Proteins of the nitrate-reducing ethane oxidizer 'Candidatus A. nitratireducens' in an ethane-fed bioreactor enrichment, operation phase 1

A wastewater-sludge-derived enrichment culture was grown anaerobically with ethane as its sole carbon source and nitrate as the electron acceptor. Its dominant member, a firmicute named 'Candidatus A. nitratireducens', is proposed to activate ethane by adding it to fumarate with an alkylsuccinate synthase. Biomass was taken during the first operating phase, and the spectra were matched only against this bacterium's closed genome. The list therefore covers its proteins and not those of the rest of the community.

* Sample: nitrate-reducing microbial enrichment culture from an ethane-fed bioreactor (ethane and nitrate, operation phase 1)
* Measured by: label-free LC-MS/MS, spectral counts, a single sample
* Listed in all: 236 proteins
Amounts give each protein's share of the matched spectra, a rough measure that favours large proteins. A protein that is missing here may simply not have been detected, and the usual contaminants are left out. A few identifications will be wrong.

rank	id	protein name	share (ppm)
1	C2_SYM.adj_00912	Benzylsuccinate synthase alpha subunit	90000
2	C2_SYM.adj_00910	Benzylsuccinate synthase alpha subunit	87000
3	C2_SYM.adj_01897	60 kDa chaperonin	44000
4	C2_SYM.adj_00375	Carbon monoxide dehydrogenase 1	22000
5	C2_SYM.adj_00240	Negative regulator of genetic competence ClpC/MecB	21000
6	C2_SYM.adj_01395	K(+)-stimulated pyrophosphate-energized proton pump	21000
7	C2_SYM.adj_00526	ATP-dependent Clp protease proteolytic subunit	18000
8	C2_SYM.adj_02219	Long-chain-fatty-acid--CoA ligase FadD13	13000
9	C2_SYM.adj_00268	Elongation factor Tu	13000
10	C2_SYM.adj_02300	ATP synthase subunit alpha	13000
11	C2_SYM.adj_01429	hypothetical protein	12000
12	C2_SYM.adj_02212	Propionyl-CoA carboxylase beta chain	10000
13	C2_SYM.adj_02275	Flagellin B	10000
14	C2_SYM.adj_00543	hypothetical protein	10000
15	C2_SYM.adj_00170	Periplasmic nitrate reductase	9800
16	C2_SYM.adj_01665	hypothetical protein	9700
17	C2_SYM.adj_01779	hypothetical protein	9400
18	C2_SYM.adj_02285	S-adenosylmethionine synthase	8700
19	C2_SYM.adj_01643	hypothetical protein	8500
20	C2_SYM.adj_00604	Chaperone protein DnaK	8500
21	C2_SYM.adj_01612	NADH-dependent phenylglyoxylate dehydrogenase subunit gamma	8400
22	C2_SYM.adj_00417	Glutamine synthetase	8200
23	C2_SYM.adj_00378	Ketol-acid reductoisomerase (NAD(+))	8200
24	C2_SYM.adj_02303	ATP synthase subunit c	8200
25	C2_SYM.adj_00295	30S ribosomal protein S3	7500
26	C2_SYM.adj_02061	Probable 3-hydroxybutyryl-CoA dehydrogenase	7500
27	C2_SYM.adj_00226	Caffeyl-CoA reductase-Etf complex subunit CarE	7300
28	C2_SYM.adj_01883	hypothetical protein	7300
29	C2_SYM.adj_00016	Pyridoxal 5'-phosphate synthase subunit PdxS	7300
30	C2_SYM.adj_01756	Malate dehydrogenase	7200
31	C2_SYM.adj_02218	2-methylcitrate dehydratase 2	7000
32	C2_SYM.adj_01758	Citrate (Re)-synthase	6900
33	C2_SYM.adj_00511	Isoleucine--tRNA ligase	6900
34	C2_SYM.adj_01439	Methylmalonyl-CoA mutase	6900
35	C2_SYM.adj_00714	30S ribosomal protein S16	6600
36	C2_SYM.adj_01232	Leucine dehydrogenase	6600
37	C2_SYM.adj_02209	hypothetical protein	6600
38	C2_SYM.adj_01757	Isocitrate dehydrogenase	6300
39	C2_SYM.adj_00225	Caffeyl-CoA reductase-Etf complex subunit CarD	6300
40	C2_SYM.adj_02208	hypothetical protein	6200
41	C2_SYM.adj_01466	Nitrous-oxide reductase	6200
42	C2_SYM.adj_00733	Nitrogen regulatory protein P-II	5700
43	C2_SYM.adj_02103	hypothetical protein	5400
44	C2_SYM.adj_00836	Adenylylsulfate reductase subunit alpha	5400
45	C2_SYM.adj_01186	4-hydroxy-3-methylbut-2-enyl diphosphate reductase	5300
46	C2_SYM.adj_01009	Ribonuclease J1	5300
47	C2_SYM.adj_01638	Fumarate reductase flavoprotein subunit	5100
48	C2_SYM.adj_02215		5100
49	C2_SYM.adj_00382	3-isopropylmalate dehydrogenase	5000
50	C2_SYM.adj_00372	Argininosuccinate lyase	5000
51	C2_SYM.adj_00485	Pyruvate carboxylase	4800
52	C2_SYM.adj_00023	Soluble hydrogenase 42 kDa subunit	4700
53	C2_SYM.adj_00370	Acetylornithine aminotransferase	4700
54	C2_SYM.adj_00306	30S ribosomal protein S5	4700
55	C2_SYM.adj_00849	LL-diaminopimelate aminotransferase	4600
56	C2_SYM.adj_00909	3-phosphoshikimate 1-carboxyvinyltransferase	4600
57	C2_SYM.adj_01581	Cell division protein FtsZ	4600
58	C2_SYM.adj_00424	NADH-quinone oxidoreductase subunit 4	4600
59	C2_SYM.adj_01463	Succinate--CoA ligase	4400
60	C2_SYM.adj_02216	Methylmalonyl-CoA mutase	4300
61	C2_SYM.adj_00278	DNA-directed RNA polymerase subunit beta'	4100
62	C2_SYM.adj_00674	Bifunctional F420 biosynthesis protein FbiB	4000
63	C2_SYM.adj_02413	hypothetical protein	4000
64	C2_SYM.adj_00649	Bifunctional purine biosynthesis protein PurH	4000
65	C2_SYM.adj_01279	Serine hydroxymethyltransferase	3800
66	C2_SYM.adj_02217	Methylmalonyl-CoA mutase	3800
67	C2_SYM.adj_00024	D-3-phosphoglycerate dehydrogenase	3800
68	C2_SYM.adj_01542	Aspartyl/glutamyl-tRNA(Asn/Gln) amidotransferase subunit B	3700
69	C2_SYM.adj_00122	Methionine--tRNA ligase	3700
70	C2_SYM.adj_00611	30S ribosomal protein S21	3700
71	C2_SYM.adj_01068	NAD(P)H-quinone oxidoreductase subunit I, chloroplastic	3500
72	C2_SYM.adj_01270	hypothetical protein	3500
73	C2_SYM.adj_00525	Trigger factor	3500
74	C2_SYM.adj_00534	Aspartate aminotransferase	3500
75	C2_SYM.adj_00959	Elongation factor Ts	3500
76	C2_SYM.adj_02221	Uncharacterized oxidoreductase Rv1144	3400
77	C2_SYM.adj_02166	hypothetical protein	3400
78	C2_SYM.adj_00642	Phosphoribosylaminoimidazole-succinocarboxamide synthase	3400
79	C2_SYM.adj_01879	Pyruvate, phosphate dikinase	3400
80	C2_SYM.adj_02220	Acryloyl-CoA reductase (NADH)	3400
81	C2_SYM.adj_02363	dTDP-3-amino-3,4,6-trideoxy-alpha-D-glucose transaminase	3200
82	C2_SYM.adj_01239	Arginine repressor	3200
83	C2_SYM.adj_00224	3-oxoacyl-[acyl-carrier-protein] reductase FabG	3200
84	C2_SYM.adj_02253	Ribosome hibernation promotion factor	3200
85	C2_SYM.adj_00614	UPF0365 protein SA1402	3200
86	C2_SYM.adj_00305	50S ribosomal protein L18	3200
87	C2_SYM.adj_02152	Catabolic NAD-specific glutamate dehydrogenase RocG	3200
88	C2_SYM.adj_00371	Argininosuccinate synthase	2900
89	C2_SYM.adj_01211	Tryptophan--tRNA ligase	2900
90	C2_SYM.adj_01517	hypothetical protein	2900
91	C2_SYM.adj_00239	Protein-arginine kinase	2900
92	C2_SYM.adj_02211	Crotonyl-CoA hydratase	2900
93	C2_SYM.adj_01725	Aspartate/prephenate aminotransferase	2800
94	C2_SYM.adj_02384	hypothetical protein	2800
95	C2_SYM.adj_00314	30S ribosomal protein S13	2800
96	C2_SYM.adj_00778	Short-chain-enoyl-CoA hydratase	2800
97	C2_SYM.adj_00925	GTP-sensing transcriptional pleiotropic repressor CodY	2800
98	C2_SYM.adj_00895	L-Lysine--8-amino-7-oxononanoate transaminase	2800
99	C2_SYM.adj_00172	hypothetical protein	2800
100	C2_SYM.adj_00800	Threonine--tRNA ligase 2	2600
101	C2_SYM.adj_00275	50S ribosomal protein L10	2600
102	C2_SYM.adj_00427	NADPH-Fe(3+) oxidoreductase subunit alpha	2600
103	C2_SYM.adj_02117	26 kDa periplasmic immunogenic protein	2600
104	C2_SYM.adj_01650	Leucine--tRNA ligase	2500
105	C2_SYM.adj_02026	Valine--tRNA ligase	2500
106	C2_SYM.adj_01271	Putative pyridoxal phosphate-dependent acyltransferase	2500
107	C2_SYM.adj_01139	hypothetical protein	2500
108	C2_SYM.adj_00273	50S ribosomal protein L1	2300
109	C2_SYM.adj_00988	Polyribonucleotide nucleotidyltransferase	2300
110	C2_SYM.adj_00310	Adenylate kinase	2300
111	C2_SYM.adj_00429	NAD(P)H-quinone oxidoreductase subunit I, chloroplastic	2300
112	C2_SYM.adj_00276	50S ribosomal protein L7/L12	2300
113	C2_SYM.adj_00610	Purine nucleoside phosphoramidase	2300
114	C2_SYM.adj_01898	10 kDa chaperonin	2200
115	C2_SYM.adj_01431	Long-chain-fatty-acid--CoA ligase	2200
116	C2_SYM.adj_00527	ATP-dependent Clp protease ATP-binding subunit ClpX	2200
117	C2_SYM.adj_00187	hypothetical protein	2200
118	C2_SYM.adj_01177	Stage IV sporulation protein A	2200
119	C2_SYM.adj_01069	hypothetical protein	2200
120	C2_SYM.adj_00853	UPF0701 protein HI_0467	2200
121	C2_SYM.adj_02302	ATP synthase subunit b, sodium ion specific	2200
122	C2_SYM.adj_00261	Flavin-dependent thymidylate synthase	2100
123	C2_SYM.adj_01892	GMP synthase [glutamine-hydrolyzing]	2100
124	C2_SYM.adj_00645	Phosphoribosylformylglycinamidine synthase subunit PurL	2100
125	C2_SYM.adj_00301	50S ribosomal protein L5	2100
126	C2_SYM.adj_00565	Phosphate-specific transport system accessory protein PhoU homolog	2100
127	C2_SYM.adj_00377	Putative acetolactate synthase small subunit	2100
128	C2_SYM.adj_00032	hypothetical protein	2100
129	C2_SYM.adj_00277	DNA-directed RNA polymerase subunit beta	2100
130	C2_SYM.adj_00672	L(+)-tartrate dehydratase subunit alpha	1900
131	C2_SYM.adj_01062	3-isopropylmalate dehydratase large subunit	1900
132	C2_SYM.adj_00038	hypothetical protein	1900
133	C2_SYM.adj_02259	GTP 3',8-cyclase	1900
134	C2_SYM.adj_02301	ATP synthase subunit delta	1900
135	C2_SYM.adj_02160	Probable binding protein component of ABC iron transporter PA5217	1800
136	C2_SYM.adj_00288	30S ribosomal protein S10	1800
137	C2_SYM.adj_01893	Hypoxanthine-guanine phosphoribosyltransferase	1800
138	C2_SYM.adj_02430	Polyamine aminopropyltransferase	1800
139	C2_SYM.adj_00426	NADH-quinone oxidoreductase subunit F	1800
140	C2_SYM.adj_00454	Superoxide dismutase	1600
141	C2_SYM.adj_01181		1600
142	C2_SYM.adj_01881	Glycine--tRNA ligase beta subunit	1600
143	C2_SYM.adj_01594	Ribosomal RNA small subunit methyltransferase H	1600
144	C2_SYM.adj_01702	Sirohydrochlorin cobaltochelatase	1600
145	C2_SYM.adj_00027	Serine--tRNA ligase	1600
146	C2_SYM.adj_00030	hypothetical protein	1600
147	C2_SYM.adj_00819	Phenylalanine--tRNA ligase alpha subunit	1600
148	C2_SYM.adj_00034	hypothetical protein	1600
149	C2_SYM.adj_00238	Protein-arginine kinase activator protein	1600
150	C2_SYM.adj_02458	Adenylosuccinate synthetase	1600
151	C2_SYM.adj_01507	NAD(P)H-quinone oxidoreductase subunit H	1600
152	C2_SYM.adj_00561	Phosphate-binding protein PstS	1500
153	C2_SYM.adj_00962	Ribosome-recycling factor	1500
154	C2_SYM.adj_01398	Protein translocase subunit SecF	1500
155	C2_SYM.adj_01218	hypothetical protein	1500
156	C2_SYM.adj_01370	Vitamin B12 import ATP-binding protein BtuD	1500
157	C2_SYM.adj_01280	Dihydrolipoyl dehydrogenase	1500
158	C2_SYM.adj_01092	Nucleoside diphosphate kinase	1500
159	C2_SYM.adj_01497	hypothetical protein	1300
160	C2_SYM.adj_01600	hypothetical protein	1300
161	C2_SYM.adj_01171	Iron-sulfur cluster carrier protein	1300
162	C2_SYM.adj_00657	Cytosol aminopeptidase	1300
163	C2_SYM.adj_01036	DEAD-box ATP-dependent RNA helicase CshA	1300
164	C2_SYM.adj_01809	NAD-dependent malic enzyme	1300
165	C2_SYM.adj_00718	50S ribosomal protein L19	1200
166	C2_SYM.adj_00742	Aspartate kinase	1200
167	C2_SYM.adj_01456	D-alanine aminotransferase	1200
168	C2_SYM.adj_00641	Adenylosuccinate lyase	1200
169	C2_SYM.adj_00385	Metalloprotease PmbA	1200
170	C2_SYM.adj_01501	NAD(P)H-quinone oxidoreductase chain 4 1	1200
171	C2_SYM.adj_00331	Dihydroxy-acid dehydratase	1200
172	C2_SYM.adj_01787	Copper-exporting P-type ATPase	1200
173	C2_SYM.adj_01383	Cysteine desulfurase IscS	1200
174	C2_SYM.adj_01039	Ribonuclease Y	1200
175	C2_SYM.adj_00811	Ion-translocating oxidoreductase complex subunit B	1200
176	C2_SYM.adj_00393	Cytochrome b6-f complex iron-sulfur subunit	1000
177	C2_SYM.adj_02374	Inositol 2-dehydrogenase/D-chiro-inositol 3-dehydrogenase	1000
178	C2_SYM.adj_00089	Holliday junction ATP-dependent DNA helicase RuvB	1000
179	C2_SYM.adj_02226	hypothetical protein	1000
180	C2_SYM.adj_01957	Triosephosphate isomerase	1000
181	C2_SYM.adj_01875	hypothetical protein	1000
182	C2_SYM.adj_00854	Extracellular matrix regulatory protein A	1000
183	C2_SYM.adj_01368	hypothetical protein	1000
184	C2_SYM.adj_00982	Translation initiation factor IF-2	1000
185	C2_SYM.adj_00422	NADH-quinone oxidoreductase subunit 6	1000
186	C2_SYM.adj_00231	Elongation factor G	1000
187	C2_SYM.adj_01807	Phosphomannomutase/phosphoglucomutase	1000
188	C2_SYM.adj_00460	Methyl-accepting chemotaxis protein McpA	880
189	C2_SYM.adj_00318	50S ribosomal protein L17	880
190	C2_SYM.adj_00379	2-isopropylmalate synthase	880
191	C2_SYM.adj_00203	3-oxoacyl-[acyl-carrier-protein] reductase FabG	880
192	C2_SYM.adj_02428	Arginine--tRNA ligase	880
193	C2_SYM.adj_00391	Periplasmic nitrate reductase	880
194	C2_SYM.adj_00317	DNA-directed RNA polymerase subunit alpha	880
195	C2_SYM.adj_01814	hypothetical protein	880
196	C2_SYM.adj_00145	Foldase protein PrsA	730
197	C2_SYM.adj_00035	hypothetical protein	730
198	C2_SYM.adj_00165	NADPH-Fe(3+) oxidoreductase subunit beta	730
199	C2_SYM.adj_02158	hypothetical protein	730
200	C2_SYM.adj_00443	hypothetical protein	730
201	C2_SYM.adj_01238	DNA repair protein RecN	730
202	C2_SYM.adj_01460	NADPH dehydrogenase	730
203	C2_SYM.adj_01465	hypothetical protein	730
204	C2_SYM.adj_00171	hypothetical protein	730
205	C2_SYM.adj_00936	hypothetical protein	730
206	C2_SYM.adj_02286	Methionine synthase	730
207	C2_SYM.adj_00338	NADH-dependent phenylglyoxylate dehydrogenase subunit epsilon	730
208	C2_SYM.adj_00474	hypothetical protein	730
209	C2_SYM.adj_01006	4-hydroxy-tetrahydrodipicolinate synthase	730
210	C2_SYM.adj_01959	Glyceraldehyde-3-phosphate dehydrogenase 1	730
211	C2_SYM.adj_00214	Lysine--tRNA ligase	730
212	C2_SYM.adj_02213	hypothetical protein	730
213	C2_SYM.adj_00419	Thermophilic serine proteinase	590
214	C2_SYM.adj_02425	L-lysine 2,3-aminomutase	590
215	C2_SYM.adj_00403	hypothetical protein	590
216	C2_SYM.adj_01729	Tol-Pal system protein TolB	590
217	C2_SYM.adj_00661	hypothetical protein	590
218	C2_SYM.adj_00001	Chromosomal replication initiator protein DnaA	590
219	C2_SYM.adj_00902	Indole-3-glycerol phosphate synthase	590
220	C2_SYM.adj_01768	Cytochrome c-type biogenesis protein CcmF	590
221	C2_SYM.adj_01891	Aspartate 1-decarboxylase	590
222	C2_SYM.adj_01412	UDP-N-acetylmuramoyl-L-alanyl-D-glutamate--2,6-diaminopimelate ligase	590
223	C2_SYM.adj_00741	Homoserine dehydrogenase	590
224	C2_SYM.adj_01451	Glutamyl-tRNA reductase	440
225	C2_SYM.adj_01630	hypothetical protein	440
226	C2_SYM.adj_01688	2-methoxy-6-polyprenyl-1,4-benzoquinol methylase, mitochondrial	440
227	C2_SYM.adj_01547	hypothetical protein	440
228	C2_SYM.adj_00820	Phenylalanine--tRNA ligase beta subunit	440
229	C2_SYM.adj_01693	hypothetical protein	440
230	C2_SYM.adj_01255	hypothetical protein	440
231	C2_SYM.adj_01955	Enolase	440
232	C2_SYM.adj_00602	60 kDa chaperonin	440
233	C2_SYM.adj_01489	hypothetical protein	440
234	C2_SYM.adj_00815	50S ribosomal protein L20	440
235	C2_SYM.adj_02419	CTP synthase	440
236	C2_SYM.adj_01313	3-dehydroquinate synthase	440

The two most abundant proteins are glycyl-radical catalytic subunits annotated as benzylsuccinate synthase alpha, which stand for the fumarate-adding alkylsuccinate synthase. Several other proposed ethane-degradation steps also appear: methylmalonyl-CoA mutase, propionyl-CoA carboxylase and carbon monoxide dehydrogenase of the Wood–Ljungdahl pathway, alongside periplasmic nitrate reductase and nitrous-oxide reductase for nitrate respiration. Values are each protein's share of the spectra matched to this genome, not absolute amounts. Protein names come from similarity to better-studied bacteria, so they indicate likely function and not the exact enzyme.